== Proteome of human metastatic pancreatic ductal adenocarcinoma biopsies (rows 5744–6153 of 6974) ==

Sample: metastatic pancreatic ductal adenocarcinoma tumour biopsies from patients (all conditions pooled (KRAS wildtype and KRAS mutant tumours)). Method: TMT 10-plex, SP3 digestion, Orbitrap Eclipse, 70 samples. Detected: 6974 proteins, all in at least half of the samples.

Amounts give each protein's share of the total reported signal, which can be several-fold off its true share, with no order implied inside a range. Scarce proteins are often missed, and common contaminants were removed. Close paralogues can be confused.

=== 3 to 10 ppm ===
- ABCA1 [O95477]
- ABHD2 [P08910]
- ABHD6 [Q9BV23]
- ABLIM2 [Q6H8Q1]
- ACAN [P16112]
- ACY3 [Q96HD9]
- AGFG2 [O95081]
- ANKIB1 [Q9P2G1]
- ARFIP2 [P53365]
- ARHGAP32 [A7KAX9]
- ARL14EP [Q8N8R7]
- ARRDC1 [Q8N5I2]
- ATF2 [P15336]
- ATG2A [Q2TAZ0]
- ATP6V1F [Q16864]
- ATXN10 [Q9UBB4]
- AURKAIP1 [Q9NWT8]
- AVEN [Q9NQS1]
- B3GNT7 [Q8NFL0]
- B4GALT4 [O60513]
- BACH1 [O14867]
- BBX [Q8WY36]
- BCL9L [Q86UU0]
- BID [P55957]
- BLTP3B [A0JNW5]
- BNIP1 [Q12981]
- BRAP [Q7Z569]
- BRPF1 [P55201]
- BUD13 [Q9BRD0]
- C17orf75 [Q9HAS0]
- CA14 [Q9ULX7]
- CAAP1 [Q9H8G2]
- CACTIN [Q8WUQ7]
- CADM4 [Q8NFZ8]
- CCDC102A [Q96A19]
- CCNB1 [P14635]
- CD34 [P28906]
- CD40 [P25942]
- CD84 [Q9UIB8]
- CDC34 [P49427]
- CDC42BPG [Q6DT37]
- CDK13 [Q14004]
- CDK5 [Q00535]
- CENPC [Q03188]
- CFAP20 [Q9Y6A4]
- CHAF1B [Q13112]
- CHMP4C [Q96CF2]
- CHMP6 [Q96FZ7]
- CHUK [O15111]
- CIT [O14578]
- CKS1B [P61024]
- CLDN3 [O15551]
- COLEC10 [Q9Y6Z7]
- COPS6 [Q7L5N1]
- COQ8A [Q8NI60]
- COX15 [Q7KZN9]
- COX7A2L [O14548]
- CPLX2 [Q6PUV4]
- CRACD [Q6ZU35]
- CRBN [Q96SW2]
- CWC25 [Q9NXE8]
- CXXC1 [Q9P0U4]
- CYP2C19 [P33261]
- CYSTM1 [Q9H1C7]
- DCAKD [Q8WVC6]
- DENND3 [A2RUS2]
- DENND4A [Q7Z401]
- DLG5 [Q8TDM6]
- DTNA [Q9Y4J8]
- DUS3L [Q96G46]
- DVL2 [O14641]
- EFNB1 [P98172]
- EIF4ENIF1 [Q9NRA8]
- ELL [P55199]
- EMB [Q6PCB8]
- EPB41L4B [Q9H329]
- F13B [P05160]
- FABP7 [O15540]
- FAM107B [Q9H098]
- FBN2 [P35556]
- FGD5 [Q6ZNL6]
- FMNL3 [Q8IVF7]
- FRA10AC1 [Q70Z53]
- GAPDHS [O14556]
- GAS2 [O43903]
- GDAP1 [Q8TB36]
- GDE1 [Q9NZC3]
- GGA2 [Q9UJY4]
- GIGYF1 [O75420]
- GIMAP7 [Q8NHV1]
- GMPR [P36959]
- GNL3L [Q9NVN8]
- GNPAT [O15228]
- GOLPH3L [Q9H4A5]
- GOSR2 [O14653]
- GPAT3 [Q53EU6]
- GPCPD1 [Q9NPB8]
- GPRIN3 [Q6ZVF9]
- GRB14 [Q14449]
- GRK6 [P43250]
- GSK3A [P49840]
- GTPBP2 [Q9BX10]
- HIRA [P54198]
- HMOX1 [P09601]
- HOMER3 [Q9NSC5]
- HSD17B14 [Q9BPX1]
- IBTK [Q9P2D0]
- IFI35 [P80217]
- IGHV3-64 [A0A075B6Q5]
- IGHV3-72 [A0A0B4J1Y9]
- ING1 [Q9UK53]
- ING4 [Q9UNL4]
- ING5 [Q8WYH8]
- INPP4A [Q96PE3]
- INPP5K [Q9BT40]
- INTS14 [Q96SY0]
- IPO8 [O15397]
- IRAK4 [Q9NWZ3]
- ISCU [Q9H1K1]
- ISLR [O14498]
- ITGA4 [P13612]
- ITM2B [Q9Y287]
- ITPK1 [Q13572]
- KATNA1 [O75449]
- KCT2 [Q8NC54]
- KDM5C [P41229]
- KIAA0513 [O60268]
- KNTC1 [P50748]
- LAMC3 [Q9Y6N6]
- LAMTOR5 [O43504]
- LARP1B [Q659C4]
- LDLRAP1 [Q5SW96]
- LENG1 [Q96BZ8]
- LEO1 [Q8WVC0]
- LIAS [O43766]
- LIG4 [P49917]
- LILRB1 [Q8NHL6]
- LILRB3 [O75022]
- LPIN1 [Q14693]
- LRCH4 [O75427]
- LRRC41 [Q15345]
- LRRC8A [Q8IWT6]
- LSAMP [Q13449]
- LYRM4 [Q9HD34]
- MAN2B2 [Q9Y2E5]
- MECR [Q9BV79]
- MGAT3 [Q09327]
- MGMT [P16455]
- MOXD1 [Q6UVY6]
- MRPL33 [O75394]
- MRPL42 [Q9Y6G3]
- MRPL49 [Q13405]
- MRPL53 [Q96EL3]
- MRPS2 [Q9Y399]
- MRPS25 [P82663]
- MRPS30 [Q9NP92]
- MTX1 [Q13505]
- MUL1 [Q969V5]
- MYBPC2 [Q14324]
- NAA16 [Q6N069]
- NAALADL2 [Q58DX5]
- NAV1 [Q8NEY1]
- NDUFA13 [Q9P0J0]
- NEBL [O76041]
- NEFL [P07196]
- NFATC2 [Q13469]
- NFYB [P25208]
- NFYC [Q13952]
- NHSL1 [Q5SYE7]
- NISCH [Q9Y2I1]
- NME3 [Q13232]
- NRBP2 [Q9NSY0]
- NSD2 [O96028]
- NSMCE3 [Q96MG7]
- NSMCE4A [Q9NXX6]
- NSUN5 [Q96P11]
- NUDCD2 [Q8WVJ2]
- NVL [O15381]
- OMA1 [Q96E52]
- OPA3 [Q9H6K4]
- OSTM1 [Q86WC4]
- PARD3B [Q8TEW8]
- PARG [Q86W56]
- PCBD2 [Q9H0N5]
- PCDH7 [O60245]
- PCLAF [Q15004]
- PDCD1 [Q15116]
- PDK3 [Q15120]
- PHC3 [Q8NDX5]
- PIBF1 [Q8WXW3]
- PIGK [Q92643]
- PINX1 [Q96BK5]
- PLIN5 [Q00G26]
- PLXND1 [Q9Y4D7]
- PMEL [P40967]
- POLR2C [P19387]
- POLR2E [P19388]
- POLR2M [P0CAP2]
- POLR3C [Q9BUI4]
- POLR3D [P05423]
- POLR3E [Q9NVU0]
- POP7 [O75817]
- PPBP [P02775]
- PPP1R14B [Q96C90]
- PRKAR1B [P31321]
- PROZ [P22891]
- PTDSS2 [Q9BVG9]
- PTPRZ1 [P23471]
- PTS [Q03393]
- RAB27B [O00194]
- RAB5IF [Q9BUV8]
- RDH13 [Q8NBN7]
- RFC2 [P35250]
- RFX5 [P48382]
- RILPL1 [Q5EBL4]
- RMC1 [Q96DM3]
- RNF14 [Q9UBS8]
- RPS19BP1 [Q86WX3]
- RPS6KB2 [Q9UBS0]
- RREB1 [Q92766]
- RUNX3 [Q13761]
- SARAF [Q96BY9]
- SDC2 [P34741]
- SEC11C [Q9BY50]
- SEPTIN5 [Q99719]
- SF3B4 [Q15427]
- SF3B6 [Q9Y3B4]
- SFRP2 [Q96HF1]
- SH3BP2 [P78314]
- SHBG [P04278]
- SIGLEC9 [Q9Y336]
- SIRT1 [Q96EB6]
- SLC13A5 [Q86YT5]
- SLC25A16 [P16260]
- SLC25A22 [Q9H936]
- SLC25A44 [Q96H78]
- SLC29A1 [Q99808]
- SLC35A4 [L0R6Q1]
- SLC35E1 [Q96K37]
- SLC40A1 [Q9NP59]
- SLC4A7 [Q9Y6M7]
- SLC5A1 [P13866]
- SMARCD2 [Q92925]
- SMG7 [Q92540]
- SPAG1 [Q07617]
- SPARCL1 [Q14515]
- SPATS2 [Q86XZ4]
- SPI1 [P17947]
- SRD5A2 [P31213]
- SRD5A3 [Q9H8P0]
- SRGAP1 [Q7Z6B7]
- SRL [Q86TD4]
- SSU72 [Q9NP77]
- STIM2 [Q9P246]
- STK11IP [Q8N1F8]
- STX2 [P32856]
- STX8 [Q9UNK0]
- SULF2 [Q8IWU5]
- SULT1A2 [P50226]
- SUPT4H1 [P63272]
- TARS3 [A2RTX5]
- TCF12 [Q99081]
- TDP1 [Q9NUW8]
- TGFB1 [P01137]
- THEMIS2 [Q5TEJ8]
- TMEM126A [Q9H061]
- TMEM19 [Q96HH6]
- TMEM208 [Q9BTX3]
- TMEM30B [Q3MIR4]
- TMUB2 [Q71RG4]
- TNFRSF11B [O00300]
- TNNC2 [P02585]
- TOMM6 [Q96B49]
- TOP3B [O95985]
- TP53I3 [Q53FA7]
- TRUB1 [Q8WWH5]
- TSPAN14 [Q8NG11]
- TSPAN6 [O43657]
- TSR3 [Q9UJK0]
- TUSC3 [Q13454]
- TXNDC15 [Q96J42]
- TYW1 [Q9NV66]
- UBE2L6 [O14933]
- UBQLN2 [Q9UHD9]
- UEVLD [Q8IX04]
- UGGT2 [Q9NYU1]
- USP28 [Q96RU2]
- VPS25 [Q9BRG1]
- VPS37B [Q9H9H4]
- WASHC3 [Q9Y3C0]
- WBP4 [O75554]
- WDFY3 [Q8IZQ1]
- ZC3HAV1L [Q96H79]
- ZDHHC20 [Q5W0Z9]
- ZFP36L2 [P47974]
- ZFPL1 [O95159]
- ZNF787 [Q6DD87]
- ZNRD2 [O60232]

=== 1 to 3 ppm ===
- AJUBA [Q96IF1]
- ANGPTL4 [Q9BY76]
- ATG2B [Q96BY7]
- B3GNT3 [Q9Y2A9]
- BIN3 [Q9NQY0]
- BRD1 [O95696]
- BRD9 [Q9H8M2]
- C1orf52 [Q8N6N3]
- CA4 [P22748]
- CBX4 [O00257]
- CMC1 [Q7Z7K0]
- CNTROB [Q8N137]
- COLEC12 [Q5KU26]
- COPS7B [Q9H9Q2]
- CYLD [Q9NQC7]
- DCUN1D1 [Q96GG9]
- DENND2B [P78524]
- EAF1 [Q96JC9]
- ERBB3 [P21860]
- ERCC4 [Q92889]
- ERICH5 [Q6P6B1]
- EXOSC3 [Q9NQT5]
- FKBP14 [Q9NWM8]
- FLT1 [P17948]
- GET1 [O00258]
- GM2A [P17900]
- GMFG [O60234]
- GNPTAB [Q3T906]
- GPC6 [Q9Y625]
- GUCY1A1 [Q02108]
- HAPLN3 [Q96S86]
- HSDL1 [Q3SXM5]
- IGFBP1 [P08833]
- ITGA7 [Q13683]
- ITGB8 [P26012]
- KDM3A [Q9Y4C1]
- KMT2B [Q9UMN6]
- LFNG [Q8NES3]
- LRWD1 [Q9UFC0]
- MAN2A2 [P49641]
- MAP2K7 [O14733]
- MED29 [Q9NX70]
- MGAT5 [Q09328]
- MID1 [O15344]
- MOB4 [Q9Y3A3]
- MT-ND4 [P03905]
- MTA3 [Q9BTC8]
- MUC4 [Q99102]
- MZB1 [Q8WU39]
- NCKIPSD [Q9NZQ3]
- NEFM [P07197]
- NLRC4 [Q9NPP4]
- NPNT [Q6UXI9]
- NR2C2 [P49116]
- NT5C3A [Q9H0P0]
- PARS2 [Q7L3T8]
- PDE2A [O00408]
- PID1 [Q7Z2X4]
- PIP4P1 [Q86T03]
- PITPNC1 [Q9UKF7]
- PLCL2 [Q9UPR0]
- POLR1F [Q3B726]
- PPP1R14A [Q96A00]
- PPP2R5C [Q13362]
- PPP4R3B [Q5MIZ7]
- RASAL1 [O95294]
- RBP7 [Q96R05]
- RIOK2 [Q9BVS4]
- RIOX2 [Q8IUF8]
- RIPK2 [O43353]
- RNF2 [Q99496]
- RPA3 [P35244]
- RUNX1 [Q01196]
- SDCCAG8 [Q86SQ7]
- SDR39U1 [Q9NRG7]
- SELENOS [Q9BQE4]
- SENP1 [Q9P0U3]
- SEPHS1 [P49903]
- SETX [Q7Z333]
- SHANK3 [Q9BYB0]
- SHB [Q15464]
- SIDT2 [Q8NBJ9]
- SLC22A3 [O75751]
- SLC35E3 [Q7Z769]
- SMAD2 [Q15796]
- SMPD1 [P17405]
- STARD3NL [O95772]
- STX16 [O14662]
- TDO2 [P48775]
- TGFBR2 [P37173]
- TIMM23 [O14925]
- TMEM11 [P17152]
- TMEM179B [Q7Z7N9]
- TMOD1 [P28289]
- TMUB1 [Q9BVT8]
- TRIQK [Q629K1]
- TTC17 [Q96AE7]
- TTC5 [Q8N0Z6]
- TUBB2B [Q9BVA1]
- UBQLN4 [Q9NRR5]
- UNC13B [O14795]
- USP33 [Q8TEY7]
- VARS2 [Q5ST30]
- VPS28 [Q9UK41]
- WDR20 [Q8TBZ3]
- WWC3 [Q9ULE0]
- WWP2 [O00308]
- XPNPEP2 [O43895]
- ZC3H13 [Q5T200]
- ZDHHC13 [Q8IUH4]
- ZNF687 [Q8N1G0]
- ZSWIM8 [A7E2V4]